## PPP2R1A Protein phosphatase 2 scaffold subunit Aalpha in Canis lupus [F1PX75]

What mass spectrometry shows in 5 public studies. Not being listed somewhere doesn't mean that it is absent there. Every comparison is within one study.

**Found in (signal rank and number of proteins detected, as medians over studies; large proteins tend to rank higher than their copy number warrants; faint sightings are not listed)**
  mammary tumor [#220 of 2000 (1 study)]
  endothelial colony-forming cells [#540 of 7200 (1 study)]

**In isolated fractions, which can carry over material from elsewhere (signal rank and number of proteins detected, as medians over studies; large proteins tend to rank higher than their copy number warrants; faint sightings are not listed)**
  jejunum, mucus [#610 of 3500 (1 study)]
  distal colon, mucus [#670 of 3600 (1 study)]
  ileum, mucus [#680 of 3100 (1 study)]
  proximal colon, mucus [#700 of 3200 (1 study)]
  duodenum, mucus [#740 of 3300 (1 study)]
  dog uterine stromal cells, extracellular vesicles [#630 of 2200 (1 study)]

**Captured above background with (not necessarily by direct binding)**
  anti-GFP pull-downs from MDCK-C7 cells expressing tagged human claudins or GFP; claudin 7 pull-down vs GFP alone: 2.5× (n=4)